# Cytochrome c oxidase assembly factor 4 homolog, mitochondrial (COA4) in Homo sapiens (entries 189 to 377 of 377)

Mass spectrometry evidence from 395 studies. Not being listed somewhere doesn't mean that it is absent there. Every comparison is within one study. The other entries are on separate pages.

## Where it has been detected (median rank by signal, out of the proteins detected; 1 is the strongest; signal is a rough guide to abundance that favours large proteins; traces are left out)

- brain microvascular endothelial cells  #3500 of 6500 (2 studies, 3300 to 3800)
- DKFZ-BT66 cells  #3300 of 5700 (1 study)
- HEL92.1.7 cells  #3400 of 5800 (1 study)
- AML cells  #3400 of 6000 (1 study)
- LM3 cells  #3200 of 5300 (1 study)
- JHOC-5 cells  #3700 of 6900 (2 studies, 2200 to 5200)
- A549 cells (Homo sapiens with Severe acute respiratory syndrome coronavirus 2)  #3500 of 6000 (2 studies, 2400 to 4500)
- RS4;11 cells  #3400 of 5800 (1 study)
- SK-N-BE(2) cells (Homo sapiens with Human alphaherpesvirus 3)  #3400 of 5600 (1 study)
- U251 cells  #3700 of 6600 (2 studies, 3500 to 3800)
- KG-1 cells  #3500 of 6000 (1 study)
- embryonic stem cells  #4100 of 8400 (2 studies, 2500 to 5800)
- Huh7 cells  #4100 of 8200 (5 studies, 2400 to 5500)
- HUVEC  #3900 of 7500 (2 studies, 3300 to 4500)
- medulloblastoma  #3800 of 7200 (1 study)
- EOL-1 cells  #3500 of 5900 (1 study)
- H1299 cells  #3500 of 5900 (2 studies, 1900 to 5100)
- MOLM-13 cells  #4000 of 7600 (2 studies, 3700 to 4300)
- luminal progenitor cells  #3500 of 5800 (1 study)
- HEK293A cells  #3000 of 4400 (1 study)
- SET-2 cells  #3500 of 5900 (1 study)
- heart left ventricle  #3800 of 6800 (2 studies, 3600 to 4000)
- OCI-Ly1 cells  #4100 of 7900 (1 study)
- A375R cells  #3500 of 5600 (1 study)
- HPNE cells  #3200 of 4900 (1 study)
- H4 cells  #3300 of 5100 (1 study)
- PLB-985 cells  #3600 of 5900 (1 study)
- RD cells  #4100 of 7700 (2 studies, 2600 to 5600)
- SNU-C5 cells (Homo sapiens with Escherichia coli)  #4500 of 9100 (1 study)
- KURAMOCHI cells  #3300 of 5100 (1 study)
- SNU-C5 cells  #4200 of 8000 (1 study)
- CD4+CCR6- T cells  #3400 of 5000 (1 study)
- Merkel cell carcinoma xenograft tumor (Homo sapiens with Mus musculus)  #4900 of 11000 (1 study)
- cancer cell lines  #4100 of 7300 (1 study)
- LNCaP AI cells  #3900 of 6700 (1 study)
- U-87 MG cells  #4100 of 7400 (1 study)
- MCF7 and T47D cells  #4200 of 7400 (1 study)
- OV81.2 cells  #4100 of 7200 (1 study)
- T cells  #3600 of 5400 (1 study)
- germinal vesicle oocytes  #3800 of 6000 (1 study)
- A549 cells (Homo sapiens with Influenza A virus)  #4600 of 8600 (1 study)
- colon goblet cells  #4100 of 6800 (1 study)
- induced hepatocytes  #3900 of 5900 (1 study)
- Ewing sarcoma xenograft tumors (Homo sapiens with Mus musculus)  #3800 of 5600 (1 study)
- U2OS cells  #4600 of 8000 (1 study)
- HaCaT cells  #4800 of 8400 (1 study)
- HFFF-TERT fibroblasts (Homo sapiens with human cytomegalovirus)  #4000 of 5800 (1 study)
- peripheral blood mononuclear cells  #4200 of 6300 (2 studies, 4000 to 4400)
- ovarian clear cell carcinoma cells  #4200 of 6100 (1 study)
- A-498 cells  #4600 of 7400 (1 study)
- Ewing sarcoma cells  #4600 of 7300 (1 study)
- BT-474 cells  #4800 of 8000 (2 studies, 3500 to 6100)
- SKOV3-IP1 cells  #4300 of 6300 (1 study)
- U1 cells (Homo sapiens with Human immunodeficiency virus 1)  #4400 of 6400 (1 study)
- SW1990 cells  #4600 of 7000 (1 study)
- melanoma cells  #4700 of 7400 (1 study)
- WM239A cells  #4600 of 7200 (1 study)
- N/TERT-1 keratinocytes  #4600 of 6900 (1 study)
- BT-549 cells  #4700 of 7000 (1 study)
- HFFF-TERT fibroblasts (Homo sapiens with Human betaherpesvirus 5)  #5000 of 7800 (1 study)
- iPSC-derived retinal pigment epithelium  #4900 of 7600 (1 study)
- GAMG cells  #4900 of 7400 (1 study)
- iPSC-derived neuronal cells  #5100 of 7600 (1 study)
- HT-1080 cells  #5500 of 8500 (2 studies, 5300 to 5600)
- fibroblasts (Homo sapiens with Murine respirovirus)  #5100 of 7300 (1 study)
- T-ALL cells  #5100 of 7500 (1 study)
- LS180 cells  #6300 of 11000 (1 study)
- KBM-7 cells  #5200 of 7500 (1 study)
- MEL202 R625G-DEG cells  #5400 of 7900 (1 study)
- MDA-MB-468 cells  #6500 of 11000 (1 study)
- NCI-H660 cells  #6100 of 9500 (1 study)
- Mast97 cells  #5900 of 8700 (1 study)

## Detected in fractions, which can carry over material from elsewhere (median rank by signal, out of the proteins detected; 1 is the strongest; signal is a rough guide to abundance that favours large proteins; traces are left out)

- HEK293T cells, mitochondria  #410 of 2800 (1 study)
- HEK293 cells, mitochondria  #520 of 2700 (3 studies, 130 to 690)
- K562 cells, mitochondria soluble fraction  #590 of 2200 (1 study)
- MDA-MB-231 cells, membranes  #900 of 4300 (1 study)
- Kelly cells, plasma membrane  #840 of 3400 (1 study)
- K562 cells, mitochondria  #930 of 3100 (1 study)
- neuroblastoma xenograft, plasma membrane  #1200 of 4500 (1 study)

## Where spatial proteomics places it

- mitochondrion  Flp-In 293 cells, MRC-5 cells, fibroblasts, U2OS cells, HEK293 cells, THP-1 cells, A549 cells

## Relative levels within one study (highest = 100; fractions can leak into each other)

- haematopoietic and lymphoid cancer cell lines 100, pleura cancer cell lines 87, ovary cancer cell lines 64, pancreas cancer cell lines 64, down to autonomic ganglia cancer cell lines 42
- LCC2 cells 100, BT-549 cells 99, HCC1954 cells 50, HCC1187 cells 49, down to HCC1937 cells 28
- T47D cells 100, MDA-MB-157 cells 65, MCF7 cells 45, HCC38 cells 45, down to HCC1419 cells 23
- BT-549 cells 100, MDA-MB-231 cells 67, MDA-MB-468 cells 62, MDA-MB-453 cells 49, down to HCC1937 cells 17
- ME-1 cells 100, MV4-11 cells 71, Kasumi-1 cells 69, OCI-AML2 cells 66, down to THP-1 cells 12
- G-361 cells 100, A375 cells 96, SK-MEL-3 cells 82, SK-MEL-1 cells 58, down to RPMI-7951 cells 31
- HEK293T cells 100, Jurkat cells 36, CAL-33 cells 22, SK-N-AS cells 19
- HLE cells 100, SNU-387 cells 83, PH5CH hepatocytes 45, Hep3B cells 33, down to PLC/PRF/5 cells 6
- PANC-1 cells 100, MIA PaCa-2 cells 97, SW1990 cells 25, HPAC cells 22, down to Panc 10.05 cells 10
- HLE cells 100, SNU-387 cells 82, PH5CH cells 45, PH5CH-LTm cells 44, down to PLC/PRF/5 cells 6
- NCI-H23 cells culture medium 100, NCI-H1437 cells culture medium 54, NCI-H1975 cells culture medium 40
- OVSAHO cells 100, NIH:OVCAR-3 cells 90, ES-2 cells 80, A2780 cells 67, down to KURAMOCHI cells 32

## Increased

- PTGES3 CRISPRi knockdown vs control sgRNA [human 22Rv1 prostate cancer cells expressing CRISPRi]: 1.6x (n=3)
- 3D culture vs 2D adherent culture, control shGFP cells [human A673 Ewing sarcoma cells]: 1.4x (n=3)
- osteogenic induction for 14 days vs growth medium (day 0), control shRNA cells [human ASC/TERT1 adipose-derived mesenchymal stem cells carrying a control shRNA vector]: 1.6x (n=3)
- EBV infection (2 days) vs uninfected [primary B cells isolated from human peripheral blood and cultured]: 2.7x (n=3)
- EBV infection (4 days) vs uninfected [primary B cells isolated from human peripheral blood and cultured]: 2.2x (n=3)
- anti-CD3/CD28 activation with IL-2 (24 h) vs unstimulated [human CD8+ T cells isolated from peripheral blood]: 4.4x (n=3)
- STM METTL3 inhibitor vs DMSO [secreted proteins in conditioned medium of cultured human cells]: 1.5x (n=4)
- STM METTL3 inhibitor vs DMSO [cultured human cells]: 2.3x (n=4)
- hypoxia (1% O2, 1 week) vs normoxia (21% O2) [human HEK293 wild-type cells]: 2.3x (n=3)
- CerS6-Flag transfection vs empty vector [human HEK293T cells]: 1.6x (n=4)
- MG132 (from 2 h after infection) vs no MG132, in vaccinia virus infection at 12 h [human HFFF-TERT fibroblasts]: 1.4x (n=3)
- narciclasine (24 h) vs DMSO [human HMC3 microglial cells]: 1.5x (n=3)
- iPSC 201B7 vs parental dermal fibroblasts [human induced pluripotent stem cells 201B7 vs human dermal fibroblasts HDF1388 in culture]: 2.9x (n=3)
- day 17 of differentiation vs day 0 iPSCs [human Ff-I01 iPSCs differentiated into hepatocyte-like cells in 2D culture]: 2.6x (n=2)
- differentiation day 2 (48 h) vs proliferating myoblasts (day -1) [immortalized human KM155C25 skeletal muscle satellite cells]: 1.5x (n=3)
- differentiation day 3 (72 h) vs proliferating myoblasts (day -1) [immortalized human KM155C25 skeletal muscle satellite cells]: 2x (n=3)
- differentiation day 4 (96 h) vs proliferating myoblasts (day -1) [immortalized human KM155C25 skeletal muscle satellite cells]: 2.1x (n=3)
- doxycycline-induced CDS2 knockout vs DMSO vehicle [human OMM2.5 uveal melanoma cells expressing Cas9 with a doxycycline-inducible CDS2 sgRNA]: 1.4x (n=3)
- 100 nM carfilzomib (4 h) vs DMSO [human OPM2 multiple myeloma cells]: 1.4x (n=3)
- 3 nM carfilzomib (16 h) vs DMSO [human OPM2 multiple myeloma cells]: 1.6x (n=3)
- cysteine-free medium vs complete medium (24 h) [human SKBR3 cells]: 2.3x (n=4)
- long-term endurance training vs untrained, in men [vastus lateralis skeletal muscle of adult men]: 1.4x (n=9)
- oxaliplatin vs untreated, both with OGT knockdown [human SW620 colorectal cancer cells]: 2.5x (n=3)

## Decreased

- gefitinib (48 h) vs untreated, both with BCL6 siRNA [human A431 epidermoid carcinoma cells]: 1.3x (n=3)
- A. baumannii outer membrane vesicles (100 μg/ml, 3 h) vs PBS [human A549 lung epithelial cells]: 1.9x (n=5)
- PRDX6 knockdown vs control siRNA [human A549 lung carcinoma cells]: 2.7x (n=3)
- 4 Gy ionizing radiation vs unirradiated, both control siRNA [human A549 lung carcinoma cells]: 1.6x (n=3)
- PRDX6 knockdown vs control siRNA, both with 4 Gy ionizing radiation [human A549 lung carcinoma cells]: 1.6x (n=3)
- adrenocortical tumour vs normal adrenal tissue [adrenal gland tissue from children]: 1.7x (n=32)
- 3D culture vs 2D culture [human C3A hepatocellular carcinoma cells]: 1.9x (n=3)
- ancestral SARS-CoV-2 (3 days) vs not infected [human Calu-3 lung adenocarcinoma cells]: 1.4x (n=3)
- differentiated cells vs stem cells [differentiated epithelial cells of human colon organoids grown in vitro vs stem cells of human colon organoids grown in vitro]: 1.7x (n=3)
- cortical organoids (IDMA medium) vs undifferentiated iPSCs [10-week cortical organoids differentiated from human induced pluripotent stem cells vs human induced pluripotent stem cells (UCLiOO017-A-1 line)]: quantified only in iPSC (n=3)
- cysteine vs untreated [human cultured cells]: 1.6x (n=3)
- orthochromatic stage vs polychromatophilic stage [FACS-sorted erythroid cells from in vitro differentiation of human CD34+ hematopoietic stem and progenitor cells]: 1.7x (n=4)
- auxin-induced UPF1 depletion (24 h) vs DMSO [human HCT116 cells with auxin-inducible degron-tagged UPF1]: 1.7x (n=4)
- GTPBP8 knockout vs wild type [mitochondria isolated from human HEK293 cells]: 2x (n=3)
- COX6B1 knockout vs wild type [human HEK293 cells]: 2.2x (n=3)
- ATP5F1B knockout vs wild type [human HEK293 cells]: 1.6x (n=3)
- 10-fold excess cysteine vs complete medium (24 h) [human HEK293T cells]: 1.9x (n=4)
- MG132 vs DMSO in complete medium [human HEK293T cells]: 1.6x (n=4)
- MG132 vs DMSO in cysteine-free medium [human HEK293T cells]: 2.1x (n=4)
- vaccinia virus 18 h vs 18 h mock [human HFFF-TERT fibroblasts]: 1.5x (n=3)
- MVA infection with cytosine arabinoside (18 h) vs mock-infected [human HFFF-TERT telomerase-immortalised foreskin fibroblasts]: 1.6x (n=2)
- elesclomol with CuCl2 vs vehicle (DMSO) [human HT-1080 fibrosarcoma cells]: 2x (n=3)
- RSL3 vs vehicle (DMSO) [human HT-1080 fibrosarcoma cells]: 1.8x (n=3)
- 10 mM FAC with copper vs untreated [human Huh7 hepatoma cells]: 1.8x (n=4)
- 10 mM FAC with copper vs 10 mM FAC alone [human Huh7 hepatoma cells]: 1.9x (n=4)
- Zika virus infection vs mock, in empty-vector control cells [human Huh7.5 hepatoma cells transduced with lentivirus]: 2x (n=4)
- induced hepatocytes vs iPSCs, both control [induced hepatocytes differentiated from human iPSCs in culture vs human induced pluripotent stem cells]: 1.7x (n=5)
- Ngn2-induced neurons (18 days) vs hiPSCs [human hiPSC-derived Ngn2-induced neurons vs human hiPSCs]: 29x (n=2)
- day 7 of neuronal induction vs undifferentiated iPSCs [human iPSC-derived cells carrying doxycycline-inducible NGN2, cultured feeder-free]: 7.6x (n=3)
- day 14 of neuronal induction vs undifferentiated iPSCs [human iPSC-derived cells carrying doxycycline-inducible NGN2, cultured feeder-free]: 5.8x (n=3)
- day 28 of neuronal differentiation vs undifferentiated iPSCs [human KOLF2.1J iPSCs differentiated into neurons in culture]: 7x (n=5)
- day 5 vs day 3 of doxycycline-induced NGN3 differentiation [human NGN3-inducible iPSC-derived neurons (NGN3m line) differentiated in culture]: 1.8x (n=3)
- day 7 of differentiation vs day 0 iPSCs [human Ff-I01 iPSCs differentiated into hepatocyte-like cells in 2D culture]: 1.8x (n=3)
- day 9 of differentiation vs day 0 iPSCs [human Ff-I01 iPSCs differentiated into hepatocyte-like cells in 2D culture]: 1.4x (n=3)
- CTL019 CAR-T cells (3 days) vs no CAR-T cells, non-targeting control [human JeKo-1 mantle cell lymphoma cells with CRISPR activation]: 1.8x (n=3)
- MYLIP knockdown vs non-targeting control [lysosomes isolated by Lyso-IP from human K562 CRISPRi cells (total lysosomal extract)]: 1.4x (n=3)
- ATP6V1E1 knockdown vs non-targeting control [lysosomes isolated by Lyso-IP from human K562 CRISPRi cells (total lysosomal extract)]: 2.1x (n=3)
- 10-fold excess cysteine vs complete medium (24 h) [human K562 cells]: 1.6x (n=4)
- compound T (48 h) vs DMSO [human LNCaP cells]: 2.3x (n=3)
- day 15 of differentiation vs day 0, wild type [human LUHMES cells differentiated towards neurons in culture]: 2.3x (n=3)
- MDA-MB-231 triple-negative breast cancer cells vs non-tumorigenic MCF-10A cells [human MDA-MB-231 breast cancer cells vs human MCF-10A breast epithelial cells]: 3.5x (n=9)
- JPH203 plus MK-2206 vs JPH203 alone [human MIA PaCa-2 pancreatic cancer cells]: 1.4x (n=3)
- dexamethasone plus spironolactone 10 µM vs solvent control [human MM1.S multiple myeloma cells]: 2.2x (n=4)
- ONECUT2 induction with doxycycline vs uninduced [human NCI-H510 small cell lung cancer cells with doxycycline-inducible ONECUT2]: 1.5x (n=4)
- compound T (48 h) vs DMSO [human NCI-H660 cells]: 1.5x (n=3)
- day 3 vs day 0 of neuronal induction, 2D culture [human ReNcell neural stem cells differentiated into neurons]: 3x (n=2)
- day 8 vs day 0 of neuronal induction, 2D culture [human ReNcell neural stem cells differentiated into neurons]: 3x (n=2)
- day 18 vs day 0 of neuronal induction, 3D culture [human ReNcell neural stem cells differentiated into neurons]: 4.5x (n=2)
- differentiated vs undifferentiated, wild type [human SH-SY5Y neuroblastoma cells]: 2.7x (n=3)
- 10-fold excess cysteine vs complete medium (24 h) [human SKBR3 cells]: 1.5x (n=3)
- 2 days after wounding vs 1 day after wounding [full-thickness skin biopsies from leg wounds of healthy older adults]: 1.7x (n=14)
- 7 days after wounding vs 1 day after wounding [full-thickness skin biopsies from leg wounds of healthy older adults]: 1.6x (n=14)
- MPP8 knockout vs non-targeting control [human SK-N-BE2 neuroblastoma cells expressing Cas9]: quantified only in NTC control (n=3)
- day 60 vs day 40 [intact dorsal forebrain-enriched telencephalic organoids grown from human H9 embryonic stem cells]: 1.6x (n=3)
- day 90 vs day 60 [intact dorsal forebrain-enriched telencephalic organoids grown from human H9 embryonic stem cells]: 2x (n=3)
- Semliki Forest virus infection vs mock [human THP-1 cells]: 2.8x (n=4)
- prostratin vs untreated [human U1 promonocytic cells latently infected with HIV-1]: 1.5x (n=3)
- temozolomide for 6 days vs untreated [human U251 glioblastoma cells under continuous temozolomide treatment]: 3x (n=5)
- prostratin vs untreated [human U937 promonocytic cells]: 1.4x (n=3)
- DON vs untreated [human U937 promonocytic cells]: 1.4x (n=3)
- DON plus prostratin vs untreated [human U937 promonocytic cells]: 1.6x (n=3)

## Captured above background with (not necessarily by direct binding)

- ARNTL pull-down vs IgG, enzalutamide-resistant 42D cells [RIME pull-downs from human 42D enzalutamide-resistant prostate cancer cells]: quantified only in ARNTL 42D (n=4)
- COA7-Flag pull-down vs wild-type control pull-down, galactose medium [anti-FLAG pull-downs from DSP cross-linked human cultured cells]: quantified only in COA7-Flag galactose (n=3)
- APEX2-HspB2 with equimolar HspB3 vs APEX2-NLS control [streptavidin pull-downs of biotinylated proteins from human HEK293T cells]: quantified only in HspB2 + HspB3 equimolar (n=2)
- ARNTL pull-down vs IgG, cells in FBS [RIME pull-downs from human LNCaP prostate cancer cells]: quantified only in ARNTL FBS (n=4)

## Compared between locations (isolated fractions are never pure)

- membrane/organelle fraction vs cytosol, resting cells [Homo sapiens CD4+ T cells]: 9.7x higher (n=3)
- immortalized HCMEC/D3 cells vs primary HBMVEC [Homo sapiens]: 1.6x higher (n=3)
- KURAMOCHI vs OVSAHO cells [Homo sapiens]: 3.2x lower (n=6)
- KURAMOCHI vs NIHOVCAR3 cells [Homo sapiens]: 2.9x lower (n=6)
- KURAMOCHI vs CAOV3 cells [Homo sapiens]: 2.1x lower (n=6)
- hSYN1::dTomato+ neurons vs SOX2::EGFP+ progenitors at day 40 [Homo sapiens]: 2.2x lower (n=3)
- hSYN1::dTomato+ neurons vs SOX2::EGFP+ progenitors at day 60 [Homo sapiens]: 1.7x lower (n=3)
- hSYN1::dTomato+ neurons vs SOX2::EGFP+ progenitors at day 90 [Homo sapiens]: 1.6x lower (n=3)
- SCC-25 cells vs HSC-6 cells [Homo sapiens]: 1.9x higher (n=3)